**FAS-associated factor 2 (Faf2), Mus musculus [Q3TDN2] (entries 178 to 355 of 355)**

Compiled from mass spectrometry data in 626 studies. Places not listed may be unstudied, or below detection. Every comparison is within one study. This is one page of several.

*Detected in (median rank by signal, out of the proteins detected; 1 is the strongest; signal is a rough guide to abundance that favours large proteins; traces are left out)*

* lymph node T cells — no. 2300 of 7000 (1 study)
* CT26 cells — no. 1300 of 2100 (1 study)
* hepatocytes — no. 2000 of 5300 (4 studies, 940 to 2400)
* forebrain excitatory neurons — no. 1900 of 4700 (1 study)
* intestine — no. 2500 of 7800 (2 studies, 2200 to 2800)
* AML cells — no. 2100 of 5600 (1 study)
* right atrium — no. 2100 of 5500 (2 studies, 1600 to 2600)
* fetal liver HSPCs — no. 1600 of 3300 (1 study)
* mIMCD-3 cells — no. 2000 of 5100 (2 studies, 1100 to 2900)
* somites — no. 2500 of 7500 (1 study)
* cerebral cortex — no. 2000 of 5000 (13 studies, middle half 1900 to 2200)
* blood myeloid cells — no. 2200 of 6000 (1 study)
* kidney — no. 2100 of 5200 (24 studies, middle half 1600 to 2500)
* bone marrow-derived dendritic cells — no. 1600 of 3200 (1 study)
* visceral adipose tissue — no. 2300 of 6400 (2 studies, 1900 to 2700)
* marginal zone B cells — no. 2000 of 4900 (1 study)
* hippocampus — no. 2000 of 4800 (31 studies, middle half 1700 to 2500)
* lung tumor — no. 2100 of 5000 (2 studies, 1600 to 2500)
* splenic marginal zone B cells — no. 2000 of 4900 (1 study)
* cortex — no. 2200 of 5400 (2 studies, 2100 to 2200)
* sublingual gland — no. 1800 of 3900 (1 study)
* oocytes and preimplantation embryos — no. 1500 of 2600 (1 study)
* naive CD8+ T cells — no. 2000 of 4700 (2 studies, 1600 to 2400)
* embryonic stem cells — no. 2100 of 5000 (23 studies, middle half 1800 to 2700)
* GT1-7 cells — no. 1800 of 3700 (1 study)
* glomerulus — no. 2100 of 5100 (4 studies, 2000 to 3800)
* brain — no. 2300 of 5800 (32 studies, middle half 1700 to 2800)
* left atrium — no. 2200 of 5300 (2 studies, 1700 to 2600)
* bone marrow neutrophils — no. 1900 of 4100 (2 studies, 1600 to 2300)
* Pfa1 embryonic fibroblasts — no. 1300 of 1900 (1 study)
* posterior presomitic mesoderm — no. 2600 of 7400 (1 study)
* submandibular gland — no. 1900 of 3900 (1 study)
* prostate — no. 1700 of 3100 (2 studies, 1600 to 1800)
* cardiomyocytes — no. 2300 of 5800 (2 studies, 2200 to 2400)
* midbrain — no. 2200 of 5100 (1 study)
* prefrontal cortex — no. 2300 of 5600 (4 studies, 1600 to 2700)
* BMA3.1A7 cells — no. 2300 of 5500 (1 study)
* Ba/F3 cells — no. 2200 of 4900 (3 studies, 1700 to 2200)
* ventral tegmental area — no. 1800 of 3200 (1 study)
* small intestine — no. 2600 of 6900 (1 study)
* Th2 cells — no. 2700 of 7200 (2 studies, 2400 to 3000)
* MIN6 cells — no. 2400 of 5600 (2 studies, 1500 to 3300)
* preosteoclasts — no. 2400 of 5600 (1 study)
* lung neutrophils — no. 2000 of 4000 (2 studies, 1700 to 2400)
* neocortex — no. 2300 of 5100 (1 study)
* aorta — no. 2200 of 4400 (3 studies, 1800 to 3000)
* skeletal muscle — no. 2600 of 6500 (3 studies, 2400 to 3200)
* bone marrow — no. 2800 of 7600 (2 studies, 2100 to 3600)
* mini-oocytes — no. 2500 of 6000 (1 study)
* cortico-hippocampal neurons — no. 2000 of 3800 (1 study)
* N9 microglia — no. 2600 of 6300 (1 study)
* Pfa1 cells — no. 2100 of 4100 (1 study)
* skin — no. 1700 of 2700 (3 studies, 1700 to 2000)
* MPC3 cells — no. 1700 of 2500 (1 study)
* spinal cord — no. 2000 of 3400 (4 studies, 1600 to 2100)
* nucleus accumbens — no. 2500 of 5400 (1 study)
* RAW264.7 cells — no. 2500 of 5300 (3 studies, 1800 to 2600)
* late 1-cell embryo — no. 2500 of 5200 (2 studies, 2400 to 2500)
* pre-B cells — no. 1900 of 3100 (1 study)
* MII oocytes — no. 2500 of 5200 (2 studies, 2400 to 2500)
* forearm bone — no. 2800 of 6400 (1 study)
* neuroblastoma tumor — no. 3200 of 8200 (2 studies, 2400 to 3900)
* alveolar macrophages — no. 2200 of 4000 (1 study)
* cortical GFP-negative cells — no. 2400 of 4700 (1 study)
* embryo — no. 2600 of 5400 (2 studies, 2000 to 3200)
* late 2-cell embryo — no. 2600 of 5200 (2 studies, 2400 to 2700)
* heart — no. 2500 of 4600 (12 studies, middle half 2100 to 2800)
* quadriceps muscle — no. 2500 of 4700 (2 studies, 2200 to 2800)
* full-grown oocytes — no. 2200 of 3400 (1 study)
* back skin — no. 2200 of 3600 (1 study)
* forepaw — no. 2200 of 3500 (1 study)
* striatum — no. 2800 of 5700 (7 studies, 2000 to 4400)
* immortalized macrophages — no. 2600 of 4900 (1 study)
* bone marrow monocytes — no. 2400 of 4100 (1 study)
* Hoxb8-derived neutrophils — no. 2400 of 3900 (1 study)
* muscle — no. 2200 of 3500 (1 study)
* femur — no. 3000 of 6200 (1 study)
* cortical cultures (Mus musculus with Human alphaherpesvirus 1) — no. 2400 of 4100 (1 study)
* Hoxb8 progenitor cells — no. 2600 of 4800 (1 study)
* pelvis — no. 3000 of 6100 (1 study)
* diaphragm — no. 3000 of 6100 (1 study)
* left ventricle — no. 2700 of 4900 (4 studies, 2000 to 3300)
* right ventricle — no. 2700 of 4900 (3 studies, 2000 to 3100)
* hippocampal CA pyramidal cell layer — no. 2400 of 3800 (1 study)
* soleus muscle — no. 2800 of 4900 (2 studies, 2500 to 3000)
* blood progenitor cells — no. 3700 of 8300 (1 study)
* olfactory bulb — no. 2400 of 3600 (3 studies, 1900 to 4100)
* dentate gyrus granule cell layer — no. 2500 of 3700 (1 study)
* calvaria — no. 2800 of 4600 (1 study)
* pancreatic cancer organoids — no. 2900 of 5100 (1 study)
* peritoneal exudate cells — no. 2800 of 4700 (1 study)
* cortical cultures — no. 2700 of 4200 (1 study)
* frontal cortex — no. 3100 of 5400 (2 studies, 2000 to 4200)
* T-cell blasts — no. 2800 of 4100 (1 study)
* preMegE bone marrow progenitors — no. 2900 of 4200 (1 study)
* CGR8 cells — no. 3600 of 6000 (1 study)
* peritoneal mast cells — no. 3200 of 4700 (1 study)
* bone marrow inflammatory monocytes — no. 4500 of 6700 (1 study)

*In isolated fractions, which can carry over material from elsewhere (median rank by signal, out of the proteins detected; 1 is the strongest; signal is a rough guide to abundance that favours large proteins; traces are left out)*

* lung, integral membranes — no. 280 of 2200 (1 study)
* embryonic fibroblasts, membranes — no. 370 of 3700 (1 study)
* urinary bladder, integral membranes — no. 270 of 1800 (1 study)
* mesothelial cells, membranes — no. 500 of 6000 (1 study)
* neocortex, polysomes — no. 290 of 2000 (1 study)
* spleen, integral membranes — no. 390 of 2200 (1 study)
* kidney, integral membranes — no. 350 of 1700 (1 study)
* intestine, integral membranes — no. 380 of 1900 (1 study)
* small intestinal epithelial cells, membranes — no. 820 of 6400 (1 study)
* bone marrow, membranes — no. 960 of 8500 (1 study)
* hepatic stellate cells, membranes — no. 660 of 3900 (1 study)
* retina, membranes — no. 770 of 4200 (1 study)
* neocortex, 80S ribosomes — no. 590 of 2200 (1 study)
* prefrontal cortex, synaptic membranes — no. 740 of 3100 (1 study)
* brown adipocytes, mitochondria — no. 770 of 3200 (1 study)
* C2C12 cells, nucleus — no. 1000 of 5800 (1 study)
* hippocampus, synaptosomes — no. 990 of 5300 (2 studies, 600 to 1400)
* brain, membranes — no. 880 of 3900 (3 studies, 800 to 960)
* frontal cortex, synaptosomes — no. 820 of 3000 (1 study)
* C2C12 cells, cytoplasm — no. 1300 of 6900 (1 study)
* pluripotent stem cells, chromatin — no. 1200 of 5600 (1 study)
* cerebellum, synaptic membranes — no. 870 of 3000 (1 study)
* J774 macrophages, light membranes — no. 930 of 3100 (1 study)
* cerebral cortex, synaptosomes — no. 1500 of 8100 (1 study)
* pancreas, soluble fraction — no. 1100 of 4000 (1 study)
* liver, cytoplasm — no. 1500 of 6600 (1 study)
* embryonic stem cells, nucleus — no. 1700 of 6700 (1 study)
* brain microvessels, microvascular fragments — no. 2000 of 9100 (1 study)
* liver, nuclear extract — no. 1800 of 6500 (1 study)
* lung, nuclear extract — no. 2100 of 7400 (1 study)
* cerebral cortex, synaptoneurosomes — no. 2300 of 8600 (1 study)

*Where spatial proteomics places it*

* mitochondrion (UniProt gives cytoplasm and lipid droplet) — RAW264.7 cells
* endoplasmic reticulum and golgi apparatus — E14TG2a cells

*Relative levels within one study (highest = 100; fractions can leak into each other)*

* right atrium 100, left atrium 85, right ventricle 56, left ventricle 36
* lung 100, kidney 63, spleen 42, thymus 22
* brain 100, lung 95, stomach 91, liver 87, down to heart 41
* dorsal spinal cord 100, dorsal root ganglion 56, paw skin 48, sciatic nerve 29
* fractions of neural stem cells: nucleus 100, whole 70, cytosol 48
* fractions of 4T1 cells: 2800 g pellet 100, blebbisomes 95, large extracellular vesicles 81, motile vesicles 28, down to small extracellular vesicles 14

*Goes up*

* obese vs lean mice, ultracentrifugation-isolated AdEVs, in adipocyte-derived extracellular vesicles from epididymal white adipose tissue of male C57BL/6J mice, isolated by ultracentrifugation: 1.9x (n=4)
* blastocyst vs full-grown oocyte, in blastocysts from C57BL/6J female x PWK/PhJ male mice, cultured in vitro from 8-cell embryos vs full-grown oocytes of C57BL/6J female mice: 2.3x (n=2)
* Compound 27 Elovl1 inhibitor (7 days) vs vehicle, in membrane fraction of bone marrow cells from INR leukemic mice co-cultured with bone marrow endothelial cells: 1.7x (n=3)
* CYLD-deficient vs wild-type, day 3 of reprogramming, in mouse embryonic fibroblasts and early iPSC colonies during reprogramming with Yamanaka factors: 1.8x (n=3)
* 50 nM rapamycin (40 h) vs DMSO in Ctu1 knockout cells, in mouse EPP2 pancreatic cancer cells with doxycycline-induced Cas9: 1.5x (n=5)
* Bud23 knockout (Mck-Cre) vs Cre-negative littermate control, in hearts of 26-day-old Bud23 fl/fl mice: quantified only in Bud23 knockout (n=3)
* DEN-induced tumor vs saline-treated liver, in mitochondria isolated from liver of adult C3H/HeJ mice: 3.5x (n=8)
* DEN-induced tumor vs nontumor tissue of DEN-treated mice, in mitochondria isolated from liver of adult C3H/HeJ mice: 2x (n=9)
* lanifibranor (30 mg/kg, 21 days) vs vehicle, in liver of female Lal-/- (lysosomal acid lipase-deficient) mice: 1.6x (n=4)
* hepatocyte-specific Atg7 knockout vs control, in cytoplasmic fraction of livers from 3-month-old C57BL/6 mice: 1.7x
* 4T1 tumor-bearing sham-irradiated vs non-tumor-bearing control, in lungs of adult female Balb/c mice: 14x (n=4)
* osmotic stress (sucrose 450 mosm/L, 24 h) vs control medium, both mock transfected, in mouse embryonic fibroblast (MEF) cells: 1.6x (n=5)
* osmotic stress (sucrose 450 mosm/L, 24 h) vs control medium, both Bpgm knockdown, in mouse embryonic fibroblast (MEF) cells: 1.6x (n=5)
* 4F mini-oocytes (day 21) vs in vivo fully grown oocytes, in oocyte-like cells (mini-oocytes) induced in culture from mouse embryonic stem cells vs fully grown oocytes collected from ovaries of mice: 10x (n=3)
* 8F mini-oocytes (day 21) vs in vivo fully grown oocytes, in oocyte-like cells (mini-oocytes) induced in culture from mouse embryonic stem cells vs fully grown oocytes collected from ovaries of mice: 8.1x (n=3)
* 24 h 2D culture of primary hepatocytes vs whole liver, in primary hepatocytes isolated from liver of adult male C57BL/6NTac mice and 2D-cultured vs liver of adult male C57BL/6NTac mice: 2.8x (n=8)
* Pkp2 conditional knockout vs control, in right ventricle of mice: 1.3x (n=5)

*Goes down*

* trametinib plus nintedanib (3 days) vs untreated, in secreted proteins in concentrated culture supernatant of mouse 9091 pancreatic cancer cells: 2.2x (n=3)
* activated vs naive, in primary B cells from mouse lymph nodes: 1.6x (n=3)
* day 3 vs day 0 of reprogramming, wild-type, in mouse embryonic fibroblasts and early iPSC colonies during reprogramming with Yamanaka factors: 1.7x (n=3)
* valinomycin with oleic acid vs valinomycin alone, in mouse NIH-3T3 fibroblasts: 1.6x (n=3)
* postnatal day 5 vs day 2, in oocytes isolated from mouse ovaries: 2.4x (n=6)
* postnatal day 15 vs day 10, in oocytes isolated from mouse ovaries: 2.1x (n=6)

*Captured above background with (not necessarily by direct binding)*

* anti-EZH2 pull-down vs IgG control, in immunoprecipitates from the cytoplasmic fraction of mouse B16 melanoma cells: quantified only in EZH2 IP (n=3)
* ATG7(2) pull-down vs empty vector pull-down, in anti-FLAG pull-downs from Atg7 knockout mouse embryonic fibroblasts: 2.8x (n=3)
* FLAG-Eif4a2 PTC pull-down vs empty FLAG vector, in anti-FLAG pull-downs from Eif4a2-knockout mouse embryonic stem cells: 6.8x (n=3)
* anti-Z-AAT immunoprecipitation in PiZ mice vs in wild-type mice, in anti-human alpha-1 antitrypsin immunoprecipitates from livers of male C57BL/6J mice: quantified only in AAT IP PiZ (n=4)

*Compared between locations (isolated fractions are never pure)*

* MoVes vs large EVs, in extracellular vesicles from mouse 4T1 breast cancer cells: 3.2x lower (n=3)
* brain capillary fraction vs whole brain lysate, in Mus musculus: 1.6x higher (n=4)
* dorsal spinal cord vs dorsal root ganglia, in Mus musculus: 1.8x higher (n=6)
* RFP-positive vs reporter-negative cells, in FACS-sorted cells from mouse embryonic stem cell-derived gastruloids: 1.6x higher (n=3)
* kidney vs liver, ZT4, in Mus musculus nuclear extract: 1.5x lower (n=3)
* left atrium vs left ventricle, in heart tissue of mice: 2.4x higher (n=3)
* nucleus vs cytosol, in mouse neural stem cells: 2.1x higher (n=4)
* right atrium vs right ventricle, in heart tissue of mice: 1.8x higher (n=3)
* tendon vs muscle-tendon junction, in soleus muscle of mice, dissected into parts: quantified only in tendon (n=4)
* thymus vs spleen, in Mus musculus: 2.3x lower (n=3)

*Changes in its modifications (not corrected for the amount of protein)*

* S142 phosphorylation (Q3TDN2): human ULK1 re-expression vs vector control, both starved in HBSS, in ULK1/ULK2 double knockout mouse embryonic fibroblasts: 6.1x higher (n=5)
* S28 phosphorylation (Q3TDN2): human ULK1 re-expression vs vector control, both starved in HBSS, in ULK1/ULK2 double knockout mouse embryonic fibroblasts: 7.9x higher (n=5)
* T244 phosphorylation (Q3TDN2): long-acting glucagon analogue vs vehicle, chow diet, in liver of mice: 8.4x higher (n=4)
* Y79 phosphotyrosine (Q3TDN2): Fgfr2 lacking exon 18 vs full-length Fgfr2, in mouse NMuMG mammary epithelial cells stably expressing the indicated construct: 1.6x lower (n=3)